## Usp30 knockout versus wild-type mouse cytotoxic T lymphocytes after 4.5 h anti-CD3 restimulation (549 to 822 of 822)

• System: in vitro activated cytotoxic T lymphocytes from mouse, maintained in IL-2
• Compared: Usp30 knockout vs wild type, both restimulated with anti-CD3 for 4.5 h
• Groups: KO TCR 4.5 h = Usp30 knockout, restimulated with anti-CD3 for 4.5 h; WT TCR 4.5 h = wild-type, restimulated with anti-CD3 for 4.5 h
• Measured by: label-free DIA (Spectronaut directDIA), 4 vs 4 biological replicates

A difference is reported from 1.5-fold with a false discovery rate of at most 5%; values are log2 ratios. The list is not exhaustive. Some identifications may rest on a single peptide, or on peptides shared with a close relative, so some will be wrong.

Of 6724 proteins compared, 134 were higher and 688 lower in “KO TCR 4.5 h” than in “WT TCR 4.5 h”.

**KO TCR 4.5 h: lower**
Gene name	Accession	Log2 fold change	Consistent replicates
Tmem11	Q8BK08	-1.3	4/4
Tsfm	Q9CZR8	-1.3	4/4
Acsf2	Q8VCW8	-1.3	4/4
Grpel1	Q99LP6	-1.3	4/4
Aldh18a1	Q9Z110	-1.3	4/4
Sod2	P09671	-1.3	4/4
Ndufs8	Q8K3J1	-1.3	4/4
Acad10	Q8K370	-1.3	4/4
Mthfd1l	Q3V3R1	-1.3	4/4
Hibadh	Q99L13	-1.3	4/4
Abcd1	P48410	-1.3	4/4
Slc25a42	Q8R0Y8	-1.3	3/3
Scd2	P13011	-1.3	4/4
Trap1	Q9CQN1	-1.3	4/4
Idh2	P54071	-1.3	4/4
Marchf5	Q3KNM2	-1.3	4/4
Uqcrc2	Q9DB77	-1.3	4/4
Etfa	Q99LC5	-1.3	4/4
Ndufa2	Q9CQ75	-1.3	4/4
Selenbp1	P17563	-1.3	4/4
Hdhd3	Q9CYW4	-1.3	4/4
Mrps9	Q9D7N3	-1.3	4/4
Hdhd5	Q91WM2	-1.3	4/4
Batf	O35284	-1.3	3/3
Dnaja3	Q99M87	-1.3	4/4
Mpc1	P63030	-1.3	4/4
Atp5f1b	P56480	-1.2	4/4
Cyp51a1	Q8K0C4	-1.2	4/4
Cep170b	Q80U49	-1.2	4/4
Hsdl1	Q8BTX9	-1.2	4/4
Tmem126a	Q9D8Y1	-1.2	4/4
Tstd3	Q9D0B5	-1.2	4/4
Lactb	Q9EP89	-1.2	4/4
Hmgcs1	Q8JZK9	-1.2	4/4
Tmem135	Q9CYV5	-1.2	3/3
Etfb	Q9DCW4	-1.2	4/4
Asb2	Q8K0L0	-1.2	4/4
Acadvl	P50544	-1.2	4/4
Slc25a40	Q8BGP6	-1.2	4/4
Uqcrc1	Q9CZ13	-1.2	4/4
Opa1	P58281	-1.2	4/4
Mthfd2	P18155	-1.2	4/4
Mtx1	P47802	-1.2	4/4
Hadh	Q61425	-1.2	4/4
Nme3	Q9WV85	-1.2	4/4
Mrpl39	Q9JKF7	-1.2	4/4
Cpt2	P52825	-1.2	4/4
Mboat2	Q8R3I2	-1.2	3/3
Hkdc1	Q91W97	-1.2	3/3
Slc25a30	Q9CR58	-1.2	4/4
Aars2	Q14CH7	-1.2	4/4
Csf2	P01587	-1.2	4/4
Pex11b	Q9Z210	-1.2	4/4
Armc10	Q9D0L7	-1.2	4/4
Mdh2	P08249	-1.2	4/4
Rhot2	Q8JZN7	-1.2	4/4
Pdp2	Q504M2	-1.2	4/4
Bcl2l13	P59017	-1.2	4/4
Ctrc	Q3SYP2	-1.2	4/4
Tet2	Q4JK59	-1.2	4/4
Cst3	P21460	-1.1	4/4
Mrps2	Q924T2	-1.1	4/4
Atad1	Q9D5T0	-1.1	4/4
Rrm1	P07742	-1.1	4/4
Utp14b	Q6EJB6	-1.1	2/2
Bckdhb	Q6P3A8	-1.1	3/3
Ccl4	P14097	-1.1	4/4
Sdr39u1	Q5M8N4	-1.1	4/4
Lars2	Q8VDC0	-1.1	4/4
Hk1	P17710	-1.1	4/4
Mccc2	Q3ULD5	-1.1	4/4
Mtch2	Q791V5	-1.1	4/4
Ndrg2	Q9QYG0	-1.1	4/4
Nfu1	Q9QZ23	-1.1	4/4
Yars2	Q8BYL4	-1.1	4/4
Parl	Q5XJY4	-1.1	4/4
Hscb	Q8K3A0	-1.1	4/4
Slc25a35	Q5SWT3	-1.1	4/4
Snx4	Q91YJ2	-1.1	4/4
Abcb7	Q61102	-1.1	4/4
Aifm2	Q8BUE4	-1.1	4/4
Bcat2	O35855	-1.1	4/4
Klhl6	Q6V595	-1.1	4/4
Lamc1	P02468	-1.1	4/4
Ifng	P01580	-1.1	4/4
Scin	Q60604	-1.1	4/4
Abhd11	Q8K4F5	-1.1	4/4
Ireb2	Q811J3	-1.1	4/4
Vdac3	Q60931	-1.1	4/4
Fis1	Q9CQ92	-1.1	4/4
Aldh4a1	Q8CHT0	-1.1	4/4
Ptgr3	Q8BGC4	-1.1	4/4
Arl4c	P61208	-1.1	3/3
Comtd1	Q8BIG7	-1.1	4/4
Oxct1	Q9D0K2	-1.1	4/4
Cox5b	P19536	-1.1	4/4
Hemk1	Q921L7	-1.1	3/3
Bphl	Q8R164	-1.1	4/4
Ndufs2	Q91WD5	-1.1	4/4
Ssbp4	Q3U4B1	-1.0	3/3
Nnt	Q61941	-1.0	4/4
Spp1	P10923	-1.0	4/4
Sirt4	Q8R216	-1.0	2/2
Timm9	Q9WV98	-1.0	4/4
Gzma	P11032	-1.0	4/4
Ctsw	P56203	-1.0	4/4
Hip1	Q8VD75	-1.0	4/4
Fut8	Q9WTS2	-1.0	4/4
Rpusd4	Q9CWX4	-1.0	4/4
Vdac1	Q60932	-1.0	4/4
Eomes	O54839	-1.0	4/4
Bak1	O08734	-1.0	4/4
Pcca	Q91ZA3	-1.0	4/4
Mccc1	Q99MR8	-1.0	4/4
Mars2	Q499X9	-1.0	4/4
Akap1	O08715	-1.0	4/4
Furin	P23188	-1.0	4/4
Hk2	O08528	-1.0	4/4
Mrps14	Q9CR88	-1.0	4/4
Dld	O08749	-1.0	4/4
Herpud1	Q9JJK5	-1.0	4/4
Cdk5rap1	Q8BTW8	-1.0	3/3
Il2	P04351	-1.0	4/4
Ndufs4	Q9CXZ1	-1.0	4/4
Lag3	Q61790	-1.0	4/4
Pgs1	Q8BHF7	-1.0	4/4
Gfm1	Q8K0D5	-1.0	4/4
Acot2	Q9QYR9	-1.0	4/4
Slc16a3	P57787	-1.0	4/4
Saraf	Q8R3Q0	-1.0	4/4
Cpt1a	P97742	-1.0	4/4
Spryd4	Q91WK1	-1.0	4/4
Oxnad1	Q8VE38	-0.9	4/4
Fastkd2	Q922E6	-0.9	4/4
Idh1	O88844	-0.9	4/4
Mrpl54	Q9CPW3	-0.9	4/4
Fh	P97807	-0.9	4/4
Proser1	Q5PRE5	-0.9	4/4
Nars2	Q8BGV0	-0.9	4/4
Coa3	Q9D2R6	-0.9	4/4
Mtg1	Q8R2R6	-0.9	4/4
Fundc1	Q9DB70	-0.9	4/4
Dpp8	Q80YA7	-0.9	4/4
Fdps	Q920E5	-0.9	4/4
Mrps18b	Q99N84	-0.9	4/4
Polrmt	Q8BKF1	-0.9	4/4
Prdx5	P99029	-0.9	4/4
Iba57	Q8CAK1	-0.9	4/4
Abcd3	P55096	-0.9	4/4
Glul	P15105	-0.9	4/4
Maoa	Q64133	-0.9	4/4
Rtel1	Q0VGM9	-0.9	4/4
Tdrd1	Q99MV1	-0.9	4/4
Ralb	Q9JIW9	-0.9	4/4
Pam16	Q9CQV1	-0.9	4/4
Abcb8	Q9CXJ4	-0.9	4/4
Timm17a	Q9Z0V8	-0.9	4/4
P4ha2	Q60716	-0.9	4/4
Mt1	P02802	-0.9	4/4
Fhl2	O70433	-0.8	4/4
Pisd	Q8BSF4	-0.8	4/4
Acp3	Q8CE08	-0.8	4/4
Gstk1	Q9DCM2	-0.8	4/4
Echdc1	Q9D9V3	-0.8	4/4
Jarid2	Q62315	-0.8	4/4
Ppa2	Q91VM9	-0.8	4/4
Enah	Q03173	-0.8	4/4
Rgcc	Q9DBX1	-0.8	4/4
Cks2	P56390	-0.8	4/4
Mtif3	Q9CZD5	-0.8	4/4
Far1	Q922J9	-0.8	4/4
Aco1	P28271	-0.8	4/4
Xpnpep3	B7ZMP1	-0.8	4/4
Ung	P97931	-0.8	4/4
Des	P31001	-0.8	4/4
Lias	Q99M04	-0.8	4/4
Hadha	Q8BMS1	-0.8	4/4
Pex16	Q91XC9	-0.8	4/4
Pole2	O54956	-0.8	4/4
Stard4	Q99JV5	-0.8	4/4
Dnaaf2	Q8BPI1	-0.8	4/4
Acat2	Q8CAY6	-0.8	4/4
TMEM229B	Q8BFQ2	-0.8	4/4
Ifitm2	Q99J93	-0.8	4/4
Prf1	P10820	-0.8	4/4
Dnajc11	Q5U458	-0.8	4/4
Isg20	Q9JL16	-0.8	4/4
Espn	Q9ET47	-0.8	4/4
Zzef1	Q5SSH7	-0.8	4/4
Kdm4b	Q91VY5	-0.8	4/4
Shq1	Q7TMX5	-0.8	4/4
Idi1	P58044	-0.8	4/4
Rcn3	Q8BH97	-0.8	4/4
Lss	Q8BLN5	-0.8	4/4
Mpc2	Q9D023	-0.8	4/4
Dguok	Q9QX60	-0.8	4/4
Acss2	Q9QXG4	-0.7	4/4
Glrx5	Q80Y14	-0.7	4/4
Pcbd2	Q9CZL5	-0.7	4/4
Egln1	Q91YE3	-0.7	4/4
Mvd	Q99JF5	-0.7	4/4
Bsg	P18572	-0.7	4/4
Tle5	P63002	-0.7	4/4
Jak3	Q62137	-0.7	4/4
Nipsnap2	O55126	-0.7	4/4
Slc25a16	Q8C0K5	-0.7	4/4
Acbd5	Q5XG73	-0.7	4/4
Grpel2	O88396	-0.7	4/4
Eci2	Q9WUR2	-0.7	4/4
Akr1c13	Q8VC28	-0.7	4/4
Degs1	O09005	-0.7	4/4
Crip1	P63254	-0.7	4/4
Vwa8	Q8CC88	-0.7	4/4
Sema7a	Q9QUR8	-0.7	4/4
Appl2	Q8K3G9	-0.7	4/4
Klhl25	Q8R2P1	-0.7	4/4
Nsd1	O88491	-0.7	4/4
Peds1	Q99LQ7	-0.7	4/4
Dbi	P31786	-0.7	4/4
Ldb1	P70662	-0.7	4/4
Ckb	Q04447	-0.7	4/4
Ltb4r	O88855	-0.7	4/4
Ssna1	Q9JJ94	-0.7	4/4
P4ha1	Q60715	-0.7	4/4
Sdf4	Q61112	-0.7	4/4
Mmut	P16332	-0.7	4/4
S100a6	P14069	-0.7	4/4
Atp2c1	Q80XR2	-0.7	4/4
Scp2	P32020	-0.7	4/4
Hacl1	Q9QXE0	-0.7	4/4
Pmvk	Q9D1G2	-0.7	4/4
Cdk13	Q69ZA1	-0.7	4/4
Nsun7	Q14AW5	-0.7	4/4
Cks1b	P61025	-0.7	4/4
Ak3	Q9WTP7	-0.7	4/4
Myo5a	Q99104	-0.7	4/4
Msmo1	Q9CRA4	-0.7	4/4
Anxa2	P07356	-0.7	4/4
Armc1	Q9D7A8	-0.6	4/4
Kdm3a	Q6PCM1	-0.6	4/4
Cd244	Q07763	-0.6	4/4
Serpinb1a	Q9D154	-0.6	4/4
Notch1	Q01705	-0.6	4/4
Itga6	Q61739	-0.6	4/4
Acss1	Q99NB1	-0.6	4/4
Dhrsx	Q8VBZ0	-0.6	4/4
Samd9l	Q69Z37	-0.6	4/4
Ddx31	Q6NZQ2	-0.6	4/4
Ndfip1	Q8R0W6	-0.6	4/4
Cd96	Q3U0X8	-0.6	4/4
Asb6	Q91ZU1	-0.6	4/4
Ldlr	P35951	-0.6	4/4
Gm2a	Q60648	-0.6	4/4
Jaml	Q80UL9	-0.6	4/4
Max	P28574	-0.6	4/4
Anxa1	P10107	-0.6	4/4
Fads1	Q920L1	-0.6	4/4
Il4r	P16382	-0.6	4/4
Sts	P50427	-0.6	4/4
Mtpap	Q9D0D3	-0.6	4/4
Lgals3	P16110	-0.6	4/4
Acaa1a	Q921H8	-0.6	4/4
Ptpn18	Q61152	-0.6	4/4
Metap2	O08663	-0.6	4/4
Tanc1	Q0VGY8	-0.6	4/4
Igf2r	Q07113	-0.6	4/4
Prdx3	P20108	-0.6	4/4
Slc39a10	Q6P5F6	-0.6	4/4
B4galt5	Q9JMK0	-0.6	4/4
Slc39a6	Q8C145	-0.6	4/4
Zeb1	Q64318	-0.6	4/4
Sun1	Q9D666	-0.6	4/4
Cd3g	P11942	-0.6	4/4
Acsl3	Q9CZW4	-0.6	4/4